## Ca5b Carbonic anhydrase 5B, mitochondrial in Mus musculus

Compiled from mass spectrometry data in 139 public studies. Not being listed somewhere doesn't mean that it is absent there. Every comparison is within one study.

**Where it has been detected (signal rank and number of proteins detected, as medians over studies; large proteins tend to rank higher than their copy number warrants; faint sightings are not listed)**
• visceral adipose tissue; #290 of 6300 (2 studies, 200 to 380)
• gonadal adipose tissue; #310 of 6400 (1 study)
• subcutaneous adipose tissue; #340 of 6200 (2 studies)
• trachea; #160 of 1300 (1 study)
• gonadal white adipocytes; #490 of 7600 (1 study)
• tendon; #440 of 3600 (1 study)
• subcutaneous white adipose tissue; #600 of 6100 (3 studies, 470 to 760)
• epididymal white adipose tissue; #560 of 4800 (5 studies, 340 to 1400)
• adipose tissue; #720 of 6500 (1 study)
• gonadal white adipose tissue; #450 of 1000 (1 study)
• nucleus pulposus; #1100 of 4300 (1 study)
• astrocytes; #1400 of 6800 (2 studies, 510 to 2300)
• kidney tubules; #1400 of 6100 (2 studies, 1400 to 1500)
• brown adipose tissue; #1300 of 4600 (9 studies, middle half 1200 to 2000)
• ear dermis; #920 of 2000 (1 study)
• back skin dermis; #900 of 1900 (1 study)
• KPK cells; #1300 of 3700 (1 study)
• gastric epithelial cells; #1500 of 4400 (1 study)
• glomerulus; #1500 of 4200 (3 studies, 1300 to 2000)
• kidney; #1600 of 5200 (21 studies, middle half 1100 to 2100)
• 3T3-L1 adipocytes; #1200 of 2200 (1 study)
• stomach; #2300 of 7700 (3 studies, 2300 to 4500)
• C2C12 myotubes; #1500 of 3100 (2 studies, 1400 to 1500)
• KP-1 cells; #1800 of 3600 (1 study)
• lung fibroblasts; #2500 of 7100 (1 study)
• podocytes; #2700 of 7400 (1 study)
• testis; #2600 of 6600 (6 studies, 620 to 3700)
• thoracic aorta; #2800 of 7900 (1 study)
• paw skin; #2700 of 6900 (2 studies, 2500 to 2900)
• aorta; #2100 of 4200 (2 studies, 1900 to 2400)
• sperm; #2300 of 4200 (3 studies, 1800 to 2700)
• mIMCD3 cells; #2700 of 5400 (1 study)
• back skin; #2200 of 3600 (1 study)
• C2C12 cells; #2900 of 6100 (2 studies, 2700 to 3100)
• midbrain; #2700 of 5100 (1 study)
• lung; #3300 of 7900 (5 studies, 2400 to 5500)
• cortical astrocytes; #3100 of 6500 (1 study)
• brain endothelial cells; #3100 of 6400 (2 studies, 2500 to 3700)
• muscle-tendon junction; #2300 of 3400 (1 study)
• RAW264.7 cells; #3000 of 5700 (2 studies, 2900 to 3100)
• kidney medullary cells; #2600 of 4200 (1 study)
• sciatic nerve; #3400 of 6700 (4 studies, 2800 to 3700)
• forebrain; #3700 of 7600 (1 study)
• pancreas; #3700 of 7400 (2 studies, 2800 to 4600)
• γδT17 cells; #3400 of 6100 (1 study)
• hippocampal neurons; #3900 of 7300 (2 studies, 3500 to 4400)
• tenocytes; #3700 of 6200 (1 study)
• cortex; #3900 of 6700 (1 study)
• embryonic fibroblasts; #4200 of 7700 (7 studies, 3700 to 5700)
• retina; #4200 of 7300 (3 studies, 3400 to 4600)
• dorsal root ganglion; #4600 of 8800 (2 studies, 4500 to 4700)
• neural retina; #3900 of 6200 (2 studies, 3700 to 4100)
• hippocampus; #4300 of 7100 (2 studies, 4200 to 4500)
• brain; #4500 of 7500 (5 studies, 3200 to 6300)
• liver; #4300 of 6500 (11 studies, middle half 3600 to 5000)
• hepatocytes; #4500 of 7100 (2 studies, 3900 to 5100)
• Th2 cells; #4700 of 7100 (1 study)
• bone marrow-derived macrophages; #5000 of 7200 (2 studies, 4300 to 5700)
• kidney glomerulus; #5500 of 8800 (1 study)
• mammary xenograft tumor (Homo sapiens with Mus musculus); #5700 of 8300 (1 study)

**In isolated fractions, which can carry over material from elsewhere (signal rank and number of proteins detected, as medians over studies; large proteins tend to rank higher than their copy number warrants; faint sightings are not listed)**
• gonadal white adipocytes, culture medium; #600 of 6900 (1 study)
• kidney, mitochondria; #430 of 1600 (1 study)
• brown adipose tissue, mitochondria; #590 of 2900 (2 studies, 300 to 890)
• brown adipocytes, mitochondria; #690 of 3200 (1 study)
• bone marrow, membranes; #1600 of 8900 (1 study)
• kidney, nuclear extract; #1700 of 7200 (1 study)

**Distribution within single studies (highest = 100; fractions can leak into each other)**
• kidney 100
• kidney 100, liver 27, brain 18
• gonadal adipose tissue 100, subcutaneous white adipose tissue 65, skeletal muscle 17, kidney 13, down to large intestine 2
• paw skin 100, sciatic nerve 95, dorsal root ganglion 49, dorsal spinal cord 36

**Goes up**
• TLR9 ligand added vs none, in wild-type B cells stimulated with anti-IgM and anti-CD40, in splenic CD23+ B cells from mice, purified and stimulated in vitro: 13-fold (n=4)
• TLR9 ligand added vs none, in Rock1 knockout B cells stimulated with anti-IgM and anti-CD40, in splenic CD23+ B cells from mice, purified and stimulated in vitro: 17-fold (n=4)
• Igf2 GGCT motif deletion vs wild type, in C2C12 mouse myoblast cell lysates: 3.1-fold
• high-fat diet-induced obesity vs chow-fed control, in inguinal white adipose tissue of adult male C57BL/6J mice: 1.8-fold (n=5)
• 4 weeks vs 1 week of age, in kidney of C57BL/6J mice: 2.3-fold (n=10)
• 32 °C vs 37 °C, both in 350 mOsm/l medium, in quiescent primary lung fibroblasts from mice, grown to confluence in culture: 1.6-fold (n=2)
• osmotic stress (sucrose 450 mosm/L, 24 h) vs control medium, both mock transfected, in mouse embryonic fibroblast (MEF) cells: quantified only in mock osmotic (n=5)
• osmotic stress (sucrose 450 mosm/L, 24 h) vs control medium, both Bpgm knockdown, in mouse embryonic fibroblast (MEF) cells: 3-fold (n=5)
• cold (5 °C) vs thermoneutral (30 °C), 3 weeks, in subcutaneous white adipose tissue of male C57BL/6J mice: 2.3-fold (n=5)
• 5% protein vs 20% protein diet, both high-carbohydrate, wild type, in white adipose tissue of mice: 1.5-fold (n=4)

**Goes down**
• germline Ucp1 knockout vs wild type, in brown adipose tissue of adult mice: 1.5-fold (n=8)
• high-fat diet vs normal chow diet, in interscapular brown adipose tissue of mice: 1.6-fold (n=4)
• ZNG1 mutant vs wild type, both with Beng50, in cultured mouse cells with mutant ZNG1 vs cultured mouse cells with wild-type ZNG1: quantified only in WT Beng50 (n=4)
• 8 weeks high-fat diet vs 8 weeks regular chow, in epididymal visceral white adipose tissue of mice: 3.2-fold (n=5)
• 4 weeks high-fat diet then 4 weeks chow vs 8 weeks regular chow, in epididymal visceral white adipose tissue of mice: 3.3-fold (n=5)
• Elp3 knockout vs control, both DMSO, in mouse EPP2 pancreatic cancer cells with doxycycline-induced Cas9: 1.5-fold (n=5)
• medium from Atg7 knockout adipocytes vs medium from wild type adipocytes, both on high-fat diet, in medium conditioned for 24 h by gonadal white adipose tissue adipocytes from high-fat-diet-fed mice: 2.5-fold (n=4)
• unilateral ureteral obstruction vs sham operation, in kidney of adult mice: 1.9-fold (n=5)
• liver-specific Uox knockout vs control, in kidney of mice with hepatocyte-specific Uox deletion and control mice: 1.6-fold (n=6)
• ethanol vs untreated, in wild-type cells, in mouse kidney medullary (KM) cells: quantified only in WT untreated (n=3)
• ethanol vs untreated, in Bbs4 knockout cells, in mouse kidney medullary (KM) cells: quantified only in Bbs4 KO untreated (n=3)
• Slc33a1 knockout with empty vector vs Slc33a1 cDNA add-back, in Slc33a1 knockout KPK mouse lung cancer cells: 1.8-fold (n=3)
• high-fat diet vs normal chow diet, in liver of mice: 1.6-fold (n=8)
• Neisseria OMVs (50 µg/mL, 24 h) vs PBS, in mouse macrophages in culture: 3.3-fold (n=3)

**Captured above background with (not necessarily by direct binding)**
• SSBP1 antibody vs PABPC1 antibody, in antibody-guided proximity-labeling pull-downs from mouse RAW264.7 macrophage cells: 3.6-fold (n=3)

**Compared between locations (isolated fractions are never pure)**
• isolated brain endothelial cells vs full brain tissue, in Mus musculus: 8-fold higher (n=4)
• kidney vs brain, in Mus musculus: 5.5-fold higher (n=2)
• kidney vs liver, ZT4, in Mus musculus nuclear extract: 9.1-fold higher (n=3)
• kidney vs liver, ZT10, in Mus musculus nuclear extract: 15-fold higher (n=3)
• liver vs brain, in Mus musculus: 1.5-fold higher (n=2)
• tendon vs central muscle, in soleus muscle of mice, dissected into parts: 13-fold higher (n=4)
• tendon vs muscle-tendon junction, in soleus muscle of mice, dissected into parts: 16-fold higher (n=4)